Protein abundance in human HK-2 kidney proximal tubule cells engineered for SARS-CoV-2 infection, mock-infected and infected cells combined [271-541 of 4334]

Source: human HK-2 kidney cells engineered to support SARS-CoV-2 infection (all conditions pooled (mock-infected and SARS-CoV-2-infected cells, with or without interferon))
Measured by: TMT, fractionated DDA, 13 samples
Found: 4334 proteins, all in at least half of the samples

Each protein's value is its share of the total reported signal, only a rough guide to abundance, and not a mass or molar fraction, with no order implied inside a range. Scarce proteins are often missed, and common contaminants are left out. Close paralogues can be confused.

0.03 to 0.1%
gene	protein_id	organism
AARS1	P49588	Homo sapiens
ABCF1	Q8NE71	Homo sapiens
ACAA2	P42765	Homo sapiens
ACAT2	Q9BWD1	Homo sapiens
ACIN1	S4R3H4	Homo sapiens
ACO1	P21399	Homo sapiens
ACSL4	O60488	Homo sapiens
ACTL6A	O96019	Homo sapiens
ACTR3	P61158	Homo sapiens
ADAR	P55265	Homo sapiens
ADH5	P11766	Homo sapiens
AHCY	P23526	Homo sapiens
AIFM1	O95831	Homo sapiens
AIMP1	Q12904	Homo sapiens
ALDH18A1	P54886	Homo sapiens
ALDH7A1	P49419	Homo sapiens
ANP32A	P39687	Homo sapiens
ANXA11	P50995	Homo sapiens
APEX1	P27695	Homo sapiens
ARCN1	P48444	Homo sapiens
ARHGDIA	P52565	Homo sapiens
ASPH	Q12797	Homo sapiens
ATP2A2	P16615	Homo sapiens
ATP5PD	O75947	Homo sapiens
CAPZA1	P52907	Homo sapiens
CAST	A0A0C4DGB5	Homo sapiens
CBX3	Q13185	Homo sapiens
CBX5	P45973	Homo sapiens
CCAR2	Q8N163	Homo sapiens
CCN1	O00622	Homo sapiens
CD44	P16070	Homo sapiens
CDC37	Q16543	Homo sapiens
CDK1	P06493	Homo sapiens
CDV3	Q9UKY7	Homo sapiens
CHD4	Q14839	Homo sapiens
CKAP5	Q14008	Homo sapiens
CKB	P12277	Homo sapiens
CLIC1	O00299	Homo sapiens
CNBP	P62633	Homo sapiens
CNDP2	Q96KP4	Homo sapiens
CNP	P09543	Homo sapiens
COPB2	P35606	Homo sapiens
COPG1	Q9Y678	Homo sapiens
COTL1	Q14019	Homo sapiens
CSDE1	O75534	Homo sapiens
CTNNA1	P35221	Homo sapiens
CTPS1	P17812	Homo sapiens
CTSD	P07339	Homo sapiens
CTTN	Q14247	Homo sapiens
CUL4B	Q13620	Homo sapiens
DBNL	Q9UJU6	Homo sapiens
DCTN2	Q13561	Homo sapiens
DDX17	Q92841	Homo sapiens
DDX39B	Q13838	Homo sapiens
DDX3X	O00571	Homo sapiens
DDX46	Q7L014	Homo sapiens
DEK	P35659	Homo sapiens
DHX15	O43143	Homo sapiens
DLD	P09622	Homo sapiens
DLST	P36957	Homo sapiens
DNAJC7	Q99615	Homo sapiens
DNM1L	O00429	Homo sapiens
DNM2	P50570	Homo sapiens
DSTN	P60981	Homo sapiens
EEA1	Q15075	Homo sapiens
EEF1A2	Q05639	Homo sapiens
EEF1B2	P24534	Homo sapiens
EEF1G	P26641	Homo sapiens
EFTUD2	Q15029	Homo sapiens
EIF2S2	P20042	Homo sapiens
EIF2S3/EIF2S3B	P41091	Homo sapiens
EIF3B	P55884	Homo sapiens
EIF3D	O15371	Homo sapiens
EIF4B	P23588	Homo sapiens
EIF5	P55010	Homo sapiens
ELAVL1	Q15717	Homo sapiens
ERP29	P30040	Homo sapiens
EWSR1	Q01844	Homo sapiens
FAM50A	Q14320	Homo sapiens
FKBP3	Q00688	Homo sapiens
FSCN1	Q16658	Homo sapiens
FUBP3	Q96I24	Homo sapiens
FXR1	P51114	Homo sapiens
G3BP1	Q13283	Homo sapiens
G6PD	P11413	Homo sapiens
GARS1	P41250	Homo sapiens
GART	P22102	Homo sapiens
GCN1	Q92616	Homo sapiens
GDI2	P50395	Homo sapiens
GLG1	Q92896	Homo sapiens
GLO1	Q04760	Homo sapiens
GLS	O94925	Homo sapiens
GOT2	P00505	Homo sapiens
GSPT1	P15170	Homo sapiens
GSTP1	P09211	Homo sapiens
H1-5	P16401	Homo sapiens
HADHA	P40939	Homo sapiens
HMGB2	P26583	Homo sapiens
HMGB3	O15347	Homo sapiens
HMGN2	P05204	Homo sapiens
HNRNPA0	Q13151	Homo sapiens
HNRNPF	P52597	Homo sapiens
HNRNPUL2	Q1KMD3	Homo sapiens
HPRT1	P00492	Homo sapiens
HSPE1	P61604	Homo sapiens
HUWE1	Q7Z6Z7	Homo sapiens
HYOU1	Q9Y4L1	Homo sapiens
IGF2BP2	Q9Y6M1	Homo sapiens
IGF2R	P11717	Homo sapiens
ILK	Q13418	Homo sapiens
ITGB1	P05556	Homo sapiens
KARS1	Q15046	Homo sapiens
KLC1	Q07866	Homo sapiens
KPNB1	Q14974	Homo sapiens
LAP3	P28838	Homo sapiens
LARS1	Q9P2J5	Homo sapiens
LASP1	Q14847	Homo sapiens
LIMA1	Q9UHB6	Homo sapiens
LMCD1	Q9NZU5	Homo sapiens
LMNB2	Q03252	Homo sapiens
LRRC59	Q96AG4	Homo sapiens
LUC7L2	A0A0A6YYJ8	Homo sapiens
LYAR	Q9NX58	Homo sapiens
MACROH2A1	O75367	Homo sapiens
MARCKS	P29966	Homo sapiens
MCM5	P33992	Homo sapiens
MCM6	Q14566	Homo sapiens
MCM7	P33993	Homo sapiens
MYL12A/MYL12B	P19105	Homo sapiens
MYL6	G8JLA2	Homo sapiens
MYOF	Q9NZM1	Homo sapiens
NACA	Q13765	Homo sapiens
NAMPT	P43490	Homo sapiens
NANS	Q9NR45	Homo sapiens
NAP1L4	Q99733	Homo sapiens
NARS1	O43776	Homo sapiens
NCAPH	Q15003	Homo sapiens
NES	P48681	Homo sapiens
NIT2	Q9NQR4	Homo sapiens
NOLC1	Q14978	Homo sapiens
NOP56	O00567	Homo sapiens
NPEPPS	P55786	Homo sapiens
NSF	P46459	Homo sapiens
NSUN2	Q08J23	Homo sapiens
NUDC	Q9Y266	Homo sapiens
NUP153	P49790	Homo sapiens
NUP93	Q8N1F7	Homo sapiens
P4HA2	O15460	Homo sapiens
PACSIN2	Q9UNF0	Homo sapiens
PAK2	Q13177	Homo sapiens
PAPSS2	O95340	Homo sapiens
PCBP2	Q15366	Homo sapiens
PCMT1	P22061	Homo sapiens
PCNA	P12004	Homo sapiens
PDAP1	Q13442	Homo sapiens
PDCD6IP	Q8WUM4	Homo sapiens
PDLIM7	Q9NR12	Homo sapiens
PEBP1	P30086	Homo sapiens
PGM1	P36871	Homo sapiens
PHB1	P35232	Homo sapiens
PHB2	Q99623	Homo sapiens
PHGDH	O43175	Homo sapiens
PLOD2	E7ETU9	Homo sapiens
PML	P29590	Homo sapiens
PPM1G	O15355	Homo sapiens
PRDX6	P30041	Homo sapiens
PRPF8	Q6P2Q9	Homo sapiens
PRRC2C	Q9Y520	Homo sapiens
PSAP	P07602	Homo sapiens
PSMA1	P25786	Homo sapiens
PSMA4	P25789	Homo sapiens
PSMA5	P28066	Homo sapiens
PSMA6	P60900	Homo sapiens
PSMA7	O14818	Homo sapiens
PSMC5	P62195	Homo sapiens
PSMC6	P62333	Homo sapiens
PSMD1	Q99460	Homo sapiens
PSMD11	O00231	Homo sapiens
PSMD2	Q13200	Homo sapiens
PSMD3	O43242	Homo sapiens
PSME1	Q06323	Homo sapiens
PTGES3	Q15185	Homo sapiens
PTMA	P06454	Homo sapiens
QARS1	P47897	Homo sapiens
RAB7A	P51149	Homo sapiens
RAC1/RAC3	P63000	Homo sapiens
RACK1	P63244	Homo sapiens
RAD23B	P54727	Homo sapiens
RAD50	Q92878	Homo sapiens
RALY	Q9UKM9	Homo sapiens
RANGAP1	P46060	Homo sapiens
RBBP7	Q16576	Homo sapiens
RBM14	Q96PK6	Homo sapiens
RDX	P35241	Homo sapiens
RECQL	P46063	Homo sapiens
RNH1	P13489	Homo sapiens
RPL10	P27635	Homo sapiens
RPL11	P62913	Homo sapiens
RPL12	P30050	Homo sapiens
RPL13	P26373	Homo sapiens
RPL13A	P40429	Homo sapiens
RPL19	P84098	Homo sapiens
RPL24	P83731	Homo sapiens
RPL28	P46779	Homo sapiens
RPL32	P62910	Homo sapiens
RPL6	Q02878	Homo sapiens
RPS10	P46783	Homo sapiens
RPS11	P62280	Homo sapiens
RPS12	P25398	Homo sapiens
RPS13	P62277	Homo sapiens
RPS14	P62263	Homo sapiens
RPS15	P62841	Homo sapiens
RPS19	P39019	Homo sapiens
RPS7	P62081	Homo sapiens
RPS9	P46781	Homo sapiens
RTCB	Q9Y3I0	Homo sapiens
RTRAF	Q9Y224	Homo sapiens
RUVBL1	Q9Y265	Homo sapiens
RUVBL2	Q9Y230	Homo sapiens
S	P0DTC2	Severe acute respiratory syndrome coronavirus 2
SAFB	Q15424	Homo sapiens
SARNP	P82979	Homo sapiens
SBDS	Q9Y3A5	Homo sapiens
SCRN1	Q12765	Homo sapiens
SEPTIN11	Q9NVA2	Homo sapiens
SEPTIN2	Q15019	Homo sapiens
SF3B1	O75533	Homo sapiens
SH3GL1	Q99961	Homo sapiens
SHMT2	P34897	Homo sapiens
SMARCA5	O60264	Homo sapiens
SMARCC2	Q8TAQ2	Homo sapiens
SNRNP200	O75643	Homo sapiens
SNRPA	P09012	Homo sapiens
SNX2	O60749	Homo sapiens
SRP72	O76094	Homo sapiens
SRRM2	Q9UQ35	Homo sapiens
SRRT	Q9BXP5	Homo sapiens
SRSF1	Q07955	Homo sapiens
SRSF7	Q16629	Homo sapiens
ST13/ST13P5/ST13P4	P50502	Homo sapiens
SVIL	O95425	Homo sapiens
TALDO1	P37837	Homo sapiens
TBCA	O75347	Homo sapiens
TES	Q9UGI8	Homo sapiens
THRAP3	Q9Y2W1	Homo sapiens
TMSB10	P63313	Homo sapiens
TNKS1BP1	Q9C0C2	Homo sapiens
TOMM70	O94826	Homo sapiens
TOP2A	P11388	Homo sapiens
TPT1	P13693	Homo sapiens
TXNRD1	Q16881	Homo sapiens
UBA2	Q9UBT2	Homo sapiens
UBA6	A0AVT1	Homo sapiens
UBE2I	P63279	Homo sapiens
UBTF	P17480	Homo sapiens
UPF1	Q92900	Homo sapiens
UQCRC2	P22695	Homo sapiens
USP14	P54578	Homo sapiens
USP5	P45974	Homo sapiens
VAPA	Q9P0L0	Homo sapiens
VAPB	O95292	Homo sapiens
VARS1	P26640	Homo sapiens
VAT1	Q99536	Homo sapiens
VPS4B	O75351	Homo sapiens
WARS1	P23381	Homo sapiens
XRN2	Q9H0D6	Homo sapiens
YARS1	P54577	Homo sapiens
YBX1	P67809	Homo sapiens
YWHAQ	P27348	Homo sapiens
ZC3HAV1	Q7Z2W4	Homo sapiens
ZYX	Q15942	Homo sapiens